== mtlR (Transcriptional regulator MtlR) in Bacillus subtilis [P96574] ==

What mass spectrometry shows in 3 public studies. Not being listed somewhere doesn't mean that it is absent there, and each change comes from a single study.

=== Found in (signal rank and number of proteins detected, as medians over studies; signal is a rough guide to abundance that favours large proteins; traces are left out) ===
* cultured cells: #1200 of 1700 (1 study)

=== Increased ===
* stressosome component deletion vs wild type, untreated [Bacillus subtilis PY79 cells with clean deletion of rsbRA-rsbS and all other stressosome components vs Bacillus subtilis PY79 wild-type cells]: 1.7-fold (n=3)

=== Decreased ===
* 3% ethanol (60 min) vs untreated, in stressosome deletion strain [Bacillus subtilis PY79 cells with clean deletion of rsbRA-rsbS and all other stressosome components]: 2-fold (n=3)
* 3% ethanol (60 min) vs untreated, in rsbRA/rsbS stop-codon strain [Bacillus subtilis PY79 cells with stop codons in rsbRA and rsbS and deletion of other stressosome components]: 1.6-fold (n=3)
* 20 h vs 8 h of biofilm growth [pellicle biofilm of Bacillus subtilis NCIB 3610]: quantified only in 8 h (n=3)
* 32 h vs 8 h of biofilm growth [pellicle biofilm of Bacillus subtilis NCIB 3610]: quantified only in 8 h (n=3)